== Phosphatidate phosphatase LPIN1 (LPIN1) in Homo sapiens (entries 1 to 173 of 347) ==

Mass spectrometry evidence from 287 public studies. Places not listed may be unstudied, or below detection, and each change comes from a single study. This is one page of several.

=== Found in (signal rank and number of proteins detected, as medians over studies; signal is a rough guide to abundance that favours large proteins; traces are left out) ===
  NCI-H929 cells — no. 1000 of 8500 (1 study)
  thoracic aorta — no. 1100 of 6800 (1 study)
  soleus muscle — no. 1600 of 5800 (1 study)
  JJN-3 cells — no. 2000 of 8400 (1 study)
  2-cell embryo — no. 1700 of 6100 (1 study)
  germinal vesicle oocytes — no. 1700 of 6000 (1 study)
  OPM-2 cells — no. 2200 of 8100 (1 study)
  adipocytes — no. 1500 of 3700 (2 studies, 1300 to 1800)
  HFFF2 cells — no. 2100 of 6700 (1 study)
  valve interstitial cells — no. 2300 of 7600 (1 study)
  trophectoderm-like cells — no. 2500 of 8600 (1 study)
  MEL202 R625G-DEG cells — no. 2400 of 7900 (1 study)
  subcutaneous adipose tissue — no. 1700 of 3900 (1 study)
  heart left ventricle — no. 2200 of 6800 (2 studies, 2000 to 2500)
  urothelial cells (Homo sapiens with BK polyomavirus) — no. 2400 of 7500 (1 study)
  glioma stem cells — no. 2300 of 7000 (3 studies, 670 to 5900)
  kidney tubular epithelial cells — no. 2700 of 9200 (1 study)
  MRC-5 cells — no. 2200 of 5900 (1 study)
  MRC-5 cells (Homo sapiens with Simian adenovirus Y25 with Severe acute respiratory syndrome coronavirus 2) — no. 2200 of 5900 (1 study)
  SCaBER cells — no. 2100 of 5400 (1 study)
  mesangial cells — no. 2400 of 6800 (1 study)
  urothelial cells — no. 2500 of 7500 (1 study)
  naive pluripotent stem cells — no. 1900 of 4300 (1 study)
  colorectal cancer organoids — no. 2400 of 6400 (1 study)
  MM.1S cells — no. 2300 of 6100 (6 studies, 1800 to 3200)
  Calu-3 cells (Homo sapiens with Severe acute respiratory syndrome coronavirus 2) — no. 2600 of 7400 (3 studies, 1700 to 4900)
  HFFF2 cells (Homo sapiens with Human betaherpesvirus 5) — no. 2500 of 6800 (1 study)
  hTERT RPE-1 cells — no. 2600 of 7100 (3 studies, 2500 to 3900)
  cultured adipocytes — no. 2400 of 6000 (1 study)
  left ventricle myocardium — no. 1600 of 2800 (1 study)
  renal proximal tubular epithelial cells (Homo sapiens with BK polyomavirus) — no. 2700 of 7500 (1 study)
  sperm — no. 2200 of 5000 (3 studies, 2200 to 3100)
  intestinal epithelial cell monolayers — no. 2300 of 5500 (1 study)
  bone marrow plasma cells — no. 2300 of 4900 (2 studies, 1900 to 2700)
  renal proximal tubular epithelial cells — no. 2800 of 7500 (1 study)
  LNCaP AI cells — no. 2700 of 6700 (1 study)
  SGBS preadipocytes — no. 1700 of 2600 (1 study)
  SK-MEL-28 cells — no. 3400 of 11000 (1 study)
  LP-1 cells — no. 3000 of 8100 (1 study)
  bladder cancer cell lines — no. 2300 of 4900 (1 study)
  BE(2)-C cells — no. 2900 of 7400 (1 study)
  brown adipocytes — no. 1900 of 3100 (1 study)
  MDA-MB-231 cells — no. 3400 of 9300 (5 studies, 3000 to 5500)
  RPE1 cells — no. 2300 of 4200 (2 studies, 2000 to 2600)
  SK-N-BE(2) cells (Homo sapiens with Human alphaherpesvirus 3) — no. 2600 of 5600 (1 study)
  RCC4 cells — no. 2900 of 6300 (1 study)
  cardiac fibroblasts — no. 2300 of 3900 (1 study)
  U2OS cells — no. 3100 of 7400 (9 studies, middle half 3000 to 4300)
  RKO cells — no. 3100 of 7000 (5 studies, 2500 to 3200)
  D283 Med cells — no. 3600 of 9600 (1 study)
  PC-3 cells — no. 3200 of 7500 (5 studies, 1500 to 4900)
  SK-MEL-147 cells — no. 3300 of 8000 (1 study)
  skeletal muscle — no. 2400 of 4200 (3 studies, 1400 to 3200)
  dermal fibroblasts — no. 2900 of 5800 (3 studies, 2500 to 3000)
  SH-SY5Y cells — no. 3300 of 8000 (10 studies, middle half 2300 to 4400)
  UM-UC-3 cells — no. 2700 of 5200 (1 study)
  OCI-Ly1 cells — no. 3400 of 7900 (1 study)
  MIA PaCa-2 cells — no. 3200 of 6800 (5 studies, 2700 to 5600)
  left ventricle — no. 3000 of 6100 (2 studies, 2800 to 3200)
  A549 cells (Homo sapiens with Influenza A virus) — no. 3600 of 8600 (3 studies, 3600 to 3900)
  cultured breast cell line — no. 3200 of 6900 (1 study)
  right atrium — no. 2800 of 5200 (2 studies, 2500 to 3100)
  GSC456 glioblastoma stem cells — no. 3300 of 7000 (1 study)
  SK-N-BE(2) cells — no. 3200 of 6600 (2 studies, 2600 to 3700)
  NBL-S cells — no. 2500 of 3900 (1 study)
  organotypic epidermis — no. 3200 of 6700 (1 study)
  left atrium — no. 2900 of 5300 (1 study)
  intestinal organoid monolayers (Homo sapiens with microbial community) — no. 3200 of 6300 (1 study)
  NB1 cells — no. 3700 of 8300 (2 studies, 2600 to 4700)
  foreskin fibroblasts — no. 2900 of 5100 (2 studies, 1900 to 3900)
  neuroblastoma cells — no. 2500 of 3800 (1 study)
  iPSC-derived retinal pigment epithelium — no. 3500 of 7600 (1 study)
  AMO-1 cells — no. 2900 of 5300 (1 study)
  esophagus — no. 3200 of 6000 (1 study)
  PSN1 cells — no. 3800 of 8900 (1 study)
  lung tumor — no. 2900 of 5200 (2 studies, 2000 to 3900)
  MAST109 cells — no. 3800 of 8700 (1 study)
  melanoma — no. 3500 of 7400 (2 studies, 3400 to 3600)
  enteroids — no. 3300 of 6300 (1 study)
  MCF10A cells — no. 3500 of 7200 (5 studies, 1600 to 4900)
  K029A cells — no. 3400 of 6600 (1 study)
  prefrontal cortex — no. 3800 of 8500 (1 study)
  A-498 cells — no. 3600 of 7400 (1 study)
  DAOY cells — no. 3500 of 7000 (1 study)
  heart — no. 2800 of 4400 (1 study)
  TIG-3 cells — no. 3400 of 6700 (1 study)
  iPSC-derived cardiomyocytes — no. 3300 of 6100 (2 studies, 2900 to 3700)
  ARPE-19 cells — no. 3900 of 8300 (1 study)
  iPSC-derived astrocytes — no. 3500 of 6900 (2 studies)
  1321N1 cells — no. 4500 of 11000 (1 study)
  bronchial epithelial cells (Homo sapiens with Severe acute respiratory syndrome-related coronavirus) — no. 3200 of 5400 (1 study)
  bronchial epithelial cells (Homo sapiens with Severe acute respiratory syndrome coronavirus 2) — no. 3200 of 5400 (1 study)
  cultured cancer cells — no. 4000 of 8300 (1 study)
  NCI-H2030 cells — no. 3500 of 6500 (2 studies, 2300 to 4700)
  LS180 cells — no. 4600 of 11000 (1 study)
  N/TERT keratinocytes — no. 3000 of 4700 (1 study)
  KCNR cells — no. 4200 of 8700 (1 study)
  BT-549 cells — no. 3900 of 7500 (1 study)
  LM2 cells — no. 3900 of 7400 (1 study)
  mesenchymal stem cells — no. 3700 of 6900 (2 studies, 3400 to 4000)
  BT40 cells — no. 3100 of 4600 (1 study)
  colon organoids — no. 3900 of 7500 (1 study)
  Mast97 cells — no. 4300 of 8700 (1 study)
  NCI-H1568 cells — no. 3900 of 7200 (1 study)
  BLM cells — no. 4100 of 7700 (1 study)
  H1299 cells — no. 4100 of 7500 (2 studies, 3800 to 4300)
  fibroblasts (Homo sapiens with human cytomegalovirus) — no. 3800 of 6600 (1 study)
  pericytes (Homo sapiens with Human immunodeficiency virus 1 with Severe acute respiratory syndrome coronavirus 2) — no. 3800 of 6500 (1 study)
  A549 cells — no. 4000 of 7300 (16 studies, middle half 3400 to 4400)
  HFFF-TERT fibroblasts (Homo sapiens with human cytomegalovirus) — no. 3600 of 5800 (1 study)
  placenta barrier model — no. 4000 of 7200 (1 study)
  pericytes (Homo sapiens with Severe acute respiratory syndrome coronavirus 2) — no. 3800 of 6500 (1 study)
  GAMG cells — no. 4000 of 7000 (2 studies, 3400 to 4600)
  MNT-1 cells — no. 3700 of 5800 (2 studies, 2500 to 4800)
  DKFZ-BT40 cells — no. 3600 of 5600 (1 study)
  A549-ACE2 cells — no. 3600 of 5700 (1 study)
  brain — no. 3400 of 5100 (1 study)
  SNU-C5 cells (Homo sapiens with Escherichia coli) — no. 4600 of 9100 (1 study)
  pericytes — no. 3900 of 6500 (1 study)
  SaOS-2 cells — no. 4100 of 7000 (1 study)
  TT cells — no. 4400 of 8100 (1 study)
  fibroblasts (Homo sapiens with Human betaherpesvirus 5) — no. 4100 of 6900 (1 study)
  SNU-C5 cells — no. 4400 of 8000 (1 study)
  synovial membrane — no. 4100 of 7000 (1 study)
  HEK293 cells — no. 4700 of 8800 (6 studies, 2200 to 6000)
  A549 cells (Homo sapiens with Human adenovirus C serotype 5) — no. 3700 of 5600 (1 study)
  HT-1080 cells — no. 4200 of 6900 (2 studies, 3400 to 4900)
  LNCaP cells — no. 4100 of 6600 (3 studies, 3200 to 4700)
  synovial fibroblasts — no. 3900 of 6000 (1 study)
  SUM159PT cells — no. 3800 of 5600 (3 studies, 2700 to 4300)
  kidney endothelial cells — no. 4700 of 8500 (1 study)
  HFFF-TERT fibroblasts (Homo sapiens with Human betaherpesvirus 5) — no. 4300 of 7000 (2 studies)
  lung endothelial cells — no. 4700 of 8500 (1 study)
  A549-ACE2 cells (Homo sapiens with Severe acute respiratory syndrome-related coronavirus) — no. 3900 of 5700 (1 study)
  MDA-MB-468 cells — no. 4700 of 8200 (2 studies, 3300 to 6100)
  granulosa cells — no. 3900 of 5700 (1 study)
  SEM cells — no. 4700 of 8100 (1 study)
  Hs 578T cells — no. 4000 of 5800 (1 study)
  colorectal tumor — no. 5200 of 10000 (1 study)
  DU145 cells — no. 4100 of 6000 (1 study)
  retinal pigment epithelium — no. 4400 of 7100 (1 study)
  prostate cancer cells — no. 5200 of 9600 (1 study)
  induced neurons — no. 4700 of 7800 (2 studies, 2700 to 6700)
  white matter — no. 4400 of 6900 (1 study)
  fibroblasts — no. 4500 of 7300 (3 studies, 3000 to 5200)
  A549 cells (Homo sapiens with Simian adenovirus Y25 with Severe acute respiratory syndrome coronavirus 2) — no. 4200 of 6400 (1 study)
  fibroblasts (Homo sapiens with Murine respirovirus) — no. 4500 of 7300 (1 study)
  luminal progenitor cells — no. 4100 of 5800 (1 study)
  DLD-1 cells — no. 5100 of 9300 (2 studies, 3900 to 6300)
  22Rv1 cells — no. 4500 of 7000 (2 studies, 3900 to 5100)
  LS174T cells — no. 4100 of 6000 (1 study)
  myocardium — no. 4200 of 6000 (1 study)
  COR-L24 cells — no. 5000 of 8500 (1 study)
  Jurkat cells — no. 4800 of 7700 (1 study)
  blood outgrowth endothelial cells — no. 5100 of 8300 (1 study)
  MFM223 and MDA-MB-231 cells — no. 4600 of 6900 (1 study)
  HMC3 cells — no. 5000 of 8200 (1 study)
  EA.hy926 cells — no. 4900 of 7900 (2 studies, 4300 to 5600)
  NCI-H1975 cells — no. 5000 of 7900 (1 study)
  T24 cells — no. 4900 of 7700 (2 studies, 3600 to 6200)
  K562 cells — no. 4700 of 7000 (2 studies, 4000 to 5400)
  RC-K8 cells — no. 5000 of 7800 (1 study)
  Merkel cell carcinoma xenograft tumor (Homo sapiens with Mus musculus) — no. 5800 of 11000 (1 study)
  HCT116 cells — no. 5900 of 11000 (1 study)
  aortic endothelial cells — no. 5300 of 8600 (1 study)
  BT-474 cells — no. 5000 of 7700 (2 studies, 3700 to 6300)
  cardiac endothelial cells — no. 5300 of 8400 (1 study)
  brain endothelial cells — no. 5300 of 8500 (1 study)
  EBC-1 cells — no. 4900 of 7100 (1 study)
  PANC-1 cells — no. 5200 of 7800 (3 studies, 3700 to 5400)
  A375 cells — no. 5600 of 9000 (1 study)
  1BR3-hTERT cells — no. 5100 of 7400 (1 study)
  pancreatic tumor — no. 5200 of 7600 (1 study)